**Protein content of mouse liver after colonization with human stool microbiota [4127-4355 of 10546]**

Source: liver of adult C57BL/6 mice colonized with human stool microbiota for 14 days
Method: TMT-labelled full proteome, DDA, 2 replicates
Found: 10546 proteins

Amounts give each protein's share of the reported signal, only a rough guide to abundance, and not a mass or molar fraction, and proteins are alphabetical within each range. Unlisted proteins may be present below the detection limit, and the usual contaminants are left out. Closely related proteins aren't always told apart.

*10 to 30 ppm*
2310061I04Rik (RIKEN cDNA 2310061I04 gene)
Aamdc (Mth938 domain-containing protein)
Abcg1 (ATP-binding cassette sub-family G member 1)
Acmsd (2-amino-3-carboxymuconate-6-semialdehyde decarboxylase)
Acot2 (Acyl-coenzyme A thioesterase 2, mitochondrial)
Adpgk (ADP-dependent glucokinase)
Ago3 (Protein argonaute-3)
Aktip (AKT-interacting protein)
Alas1 (5-aminolevulinate synthase, non-specific, mitochondrial)
Aldoart2 (Fructose-bisphosphate aldolase)
Ambp (Protein AMBP)
Amdhd2 (N-acetylglucosamine-6-phosphate deacetylase)
Anapc5 (Anaphase-promoting complex subunit 5)
Ano6 (Anoctamin-6)
Ap3m1 (AP-3 complex subunit mu-1)
Ap4e1 (AP-4 complex subunit epsilon-1)
Arhgef16 (Rho guanine nucleotide exchange factor 16)
Arid1b (AT-rich interactive domain-containing protein 1B)
Atcay (Caytaxin)
Atg9a (Autophagy-related protein 9A)
Atp2c1 (Calcium-transporting ATPase type 2C member 1)
Atpaf2 (ATP synthase mitochondrial F1 complex assembly factor 2)
Bcas3 (BCAS3 microtubule associated cell migration factor)
Bola2 (BolA-like protein 2)
Brk1 (Protein BRICK1)
Cacna2d2 (Voltage-dependent calcium channel subunit alpha-2/delta-2)
Camkk2 (Calcium/calmodulin-dependent protein kinase kinase 2)
Capza1 (F-actin-capping protein subunit alpha-1)
Cbl (E3 ubiquitin-protein ligase CBL)
Ccdc186 (Coiled-coil domain-containing protein 186)
Cd82 (CD82 antigen)
Cdc16 (Cell division cycle protein 16 homolog)
Cdc40 (Pre-mRNA-processing factor 17)
Cdhr5 (Cadherin-related family member 5)
Chd3 (DNA helicase)
Chgb (Secretogranin-1)
Chm (Rab proteins geranylgeranyltransferase component A 1)
Clcn5 (H(+)/Cl(-) exchange transporter 5)
Clns1a (Methylosome subunit pICln)
Cox16 (Cytochrome c oxidase assembly protein COX16 homolog, mitochondrial)
Cox19 (Cytochrome c oxidase assembly protein COX19)
Cpeb2 (Cytoplasmic polyadenylation element-binding protein 2)
Cpsf2 (Cleavage and polyadenylation specificity factor subunit 2)
Crnkl1 (Crooked neck-like protein 1)
Crybg1 (Crystallin beta-gamma domain-containing 1)
Cwc22 (Pre-mRNA-splicing factor CWC22 homolog)
Cyth1 (Cytohesin-1)
D17h6s53e (Uncharacterized protein C6orf47 homolog)
Dclk2 (Serine/threonine-protein kinase DCLK2)
Dctn4 (Dynactin subunit 4)
Dcun1d2 (DCN1-like protein 2)
Dgkb (Diacylglycerol kinase beta)
Diablo (Diablo IAP-binding mitochondrial protein)
Dip2a (Disco-interacting protein 2 homolog A)
Dnase1 (Deoxyribonuclease-1)
Dph5 (Diphthine methyl ester synthase)
Ebna1bp2 (Probable rRNA-processing protein EBP2)
Eml3 (Echinoderm microtubule-associated protein-like 3)
Enah (Protein enabled homolog)
Erp27 (Endoplasmic reticulum resident protein 27)
Evi5l (Ecotropic viral integration site 5-like)
Evl (Ena/VASP-like protein)
Exoc3l2 (Exocyst complex component 3-like 2)
F11r (Junctional adhesion molecule A)
F13a1 (Coagulation factor XIII A chain)
Fads6 (Fatty acid desaturase 6)
Fer (Tyrosine-protein kinase Fer)
Fhit (Bis(5'-adenosyl)-triphosphatase)
Fkbp9 (Peptidyl-prolyl cis-trans isomerase FKBP9)
Gabbr2 (Gamma-aminobutyric acid type B receptor subunit 2)
Gadd45gip1 (Large ribosomal subunit protein mL64)
Ganc (Neutral alpha-glucosidase C)
Gde1 (Glycerophosphodiester phosphodiesterase 1)
Gdpd1 (Lysophospholipase D GDPD1)
Ghr (Growth hormone receptor)
Gosr2 (Golgi SNAP receptor complex member 2)
Gprc5b (G-protein coupled receptor family C group 5 member B)
H2-L (H-2 class I histocompatibility antigen, L-D alpha chain)
Hcn1 (Potassium/sodium hyperpolarization-activated cyclic nucleotide-gated channel 1)
Hecw2 (E3 ubiquitin-protein ligase HECW2)
Helb (DNA helicase B)
Hexa (Beta-hexosaminidase subunit alpha)
Hk2 (Hexokinase-2)
Homer3 (Homer protein homolog 3)
Hpcal1 (Hippocalcin-like protein 1)
Il16 (Pro-interleukin-16)
Inhbc (Inhibin beta C chain)
Inpp5j (Phosphatidylinositol 4,5-bisphosphate 5-phosphatase A)
Ints4 (Integrator complex subunit 4)
Irgm2 (Immunity-related GTPase family M protein 2)
Itih5 (Inter-alpha-trypsin inhibitor heavy chain H5)
Itpka (Inositol-trisphosphate 3-kinase A)
Kdm3b (Lysine-specific demethylase 3B)
Kdsr (3-ketodihydrosphingosine reductase)
Kras (GTPase KRas)
Krit1 (Krev interaction trapped protein 1)
Lclat1 (Lysocardiolipin acyltransferase 1)
Lgi3 (Leucine-rich repeat LGI family member 3)
Lias (Lipoyl synthase, mitochondrial)
Lpin2 (Phosphatidate phosphatase LPIN2)
Lrrc4b (Leucine-rich repeat-containing protein 4B)
Lrsam1 (E3 ubiquitin-protein ligase LRSAM1)
Lsm14a (Protein LSM14 homolog A)
Man1b1 (Endoplasmic reticulum mannosyl-oligosaccharide 1,2-alpha-mannosidase)
Mapk14 (Mitogen-activated protein kinase 14)
Mark1 (Serine/threonine-protein kinase MARK1)
Mblac2 (Acyl-coenzyme A thioesterase MBLAC2)
Mertk (Tyrosine-protein kinase Mer)
Mettl27 (Methyltransferase-like 27)
Miga2 (Mitoguardin 2)
Mob2 (MOB kinase activator 2)
Mocs2 (Molybdopterin synthase catalytic subunit)
Mpdu1 (Mannose-P-dolichol utilization defect 1 protein)
Mrpl44 (Large ribosomal subunit protein mL44)
Mrps11 (Small ribosomal subunit protein uS11m)
Mtatp8 (ATP synthase F(0) complex subunit 8)
Mtmr12 (Myotubularin-related protein 12)
Myd88 (Myeloid differentiation primary response protein MyD88)
Myo19 (Unconventional myosin-XIX)
Nbeal2 (Neurobeachin-like protein 2)
Ncstn (Nicastrin)
Nectin1 (Nectin-1)
Nedd4l (E3 ubiquitin-protein ligase NEDD4-like)
Nelfb (Negative elongation factor B)
Nmd3 (60S ribosomal export protein NMD3)
Nostrin (Nostrin)
Nptx1 (Neuronal pentraxin-1)
Nt5c2 (Cytosolic purine 5'-nucleotidase)
Nt5dc3 (5'-nucleotidase domain-containing protein 3)
Nudt8 (Mitochondrial coenzyme A diphosphatase NUDT8)
Omg (Oligodendrocyte-myelin glycoprotein)
Ostf1 (Osteoclast-stimulating factor 1)
Pawr (PRKC apoptosis WT1 regulator protein)
Pcf11 (Pre-mRNA cleavage complex 2 protein Pcf11)
Pde3b (cGMP-inhibited 3',5'-cyclic phosphodiesterase 3B)
Pde4a (3',5'-cyclic-AMP phosphodiesterase 4A)
Pelp1 (Proline-, glutamic acid- and leucine-rich protein 1)
Pex3 (Peroxisomal biogenesis factor 3)
Pgs1 (CDP-diacylglycerol--glycerol-3-phosphate 3-phosphatidyltransferase, mitochondrial)
Pik3cb (Phosphatidylinositol 4,5-bisphosphate 3-kinase catalytic subunit beta isoform)
Pla2g15 (Lysosomal phospholipase A and acyltransferase)
Plcd1 (1-phosphatidylinositol 4,5-bisphosphate phosphodiesterase delta-1)
Poglut3 (Protein O-glucosyltransferase 3)
Postn (Periostin)
Ppm1e (Protein phosphatase 1E)
Ppm1h (Protein phosphatase 1H)
Ppp1cb (Serine/threonine-protein phosphatase PP1-beta catalytic subunit)
Ppp1r2 (Protein phosphatase inhibitor 2)
Ppp4r2 (Serine/threonine-protein phosphatase 4 regulatory subunit 2)
Prmt3 (Protein arginine N-methyltransferase 3)
Ptgfrn (Prostaglandin F2 receptor negative regulator)
Rab11b (Ras-related protein Rab-11B)
Rab11fip3 (Rab11 family-interacting protein 3)
Rab24 (Ras-related protein Rab-24)
Rae1 (mRNA export factor)
Ralgapa2 (Ral GTPase-activating protein subunit alpha-2)
Rap1gap (Rap1 GTPase-activating protein 1)
Rbck1 (RanBP-type and C3HC4-type zinc finger-containing protein 1)
Rbm8a (RNA-binding protein 8A)
Rgl3 (Ral guanine nucleotide dissociation stimulator-like 3)
Rnmt (mRNA cap guanine-N(7) methyltransferase)
Robo2 (Roundabout homolog 2)
Rpap1 (RNA polymerase II-associated protein 1)
Rprd2 (Regulation of nuclear pre-mRNA domain-containing protein 2)
Rragc (Ras-related GTP-binding protein C)
Rras2 (Ras-related protein R-Ras2)
Rrp9 (U3 small nucleolar RNA-interacting protein 2)
Scamp5 (Secretory carrier-associated membrane protein 5)
Sdf4 (45 kDa calcium-binding protein)
Sdr39u1 (Epimerase family protein SDR39U1)
Sec11c (Signal peptidase complex catalytic subunit SEC11C)
Selenbp1 (Methanethiol oxidase)
Sema4a (Semaphorin-4A)
Sf3a2 (Splicing factor 3A subunit 2)
Sh3d19 (SH3 domain-containing protein 19)
Shfl (Shiftless antiviral inhibitor of ribosomal frameshifting protein homolog)
Shoc2 (Leucine-rich repeat protein SHOC-2)
Sipa1l3 (Signal-induced proliferation-associated 1-like protein 3)
Slc25a18 (Mitochondrial glutamate carrier 2)
Slc30a1 (Proton-coupled zinc antiporter SLC30A1)
Slc6a13 (Sodium- and chloride-dependent GABA transporter 2)
Smad4 (Mothers against decapentaplegic homolog 4)
Smcr8 (Guanine nucleotide exchange protein SMCR8)
Smpd2 (Sphingomyelin phosphodiesterase 2)
Snapin (SNARE-associated protein Snapin)
Snx14 (Sorting nexin-14)
Snx15 (Sorting nexin-15)
Snx17 (Sorting nexin-17)
Spag7 (Sperm-associated antigen 7)
Sphk2 (Sphingosine kinase 2)
Spryd7 (SPRY domain-containing protein 7)
Stam2 (Signal transducing adapter molecule 2)
Sv2c (Synaptic vesicle glycoprotein 2C)
Syn3 (Synapsin-3)
Syngr3 (Synaptogyrin-3)
Tacc2 (Transforming acidic coiled-coil-containing protein 2)
Tamm41 (Phosphatidate cytidylyltransferase, mitochondrial)
Tapt1 (Transmembrane anterior posterior transformation protein 1)
Tbc1d13 (TBC1 domain family member 13)
Tbc1d24 (TBC1 domain family member 24)
Tbc1d5 (TBC1 domain family member 5)
Tead4 (Transcriptional enhancer factor TEF-3)
Tefm (Transcription elongation factor, mitochondrial)
Tex10 (Testis-expressed protein 10)
Tfb1m (Dimethyladenosine transferase 1, mitochondrial)
Tmx4 (Thioredoxin-related transmembrane protein 4)
Tpm2 (Tropomyosin beta chain)
Trabd (TraB domain-containing protein)
Traf3 (TNF receptor-associated factor 3)
Trmt10c (tRNA methyltransferase 10 homolog C)
Tuba8 (Tubulin alpha-8 chain)
Txndc9 (Thioredoxin domain-containing protein 9)
Txnrd3 (Thioredoxin reductase 3)
Ubac1 (Ubiquitin-associated domain-containing protein 1)
Ube2j1 (Ubiquitin-conjugating enzyme E2 J1)
Ube2q1 (Ubiquitin-conjugating enzyme E2 Q1)
Usp31 (Ubiquitin-specific peptidase 31)
Usp6nl (USP6 N-terminal-like protein)
Utp15 (U3 small nucleolar RNA-associated protein 15 homolog)
Vps25 (Vacuolar protein-sorting-associated protein 25)
Wars2 (Tryptophan--tRNA ligase, mitochondrial)
Wdr18 (WD repeat-containing protein 18)
Wdtc1 (WD and tetratricopeptide repeats protein 1)
Xpo4 (Exportin-4)
Xrcc1 (DNA repair protein XRCC1)
Yy1 (Transcriptional repressor protein YY1)
Zc2hc1a (Zinc finger C2HC domain-containing protein 1A)
Zfyve26 (Zinc finger FYVE domain-containing protein 26)
Zng1 (Zinc-regulated GTPase metalloprotein activator 1)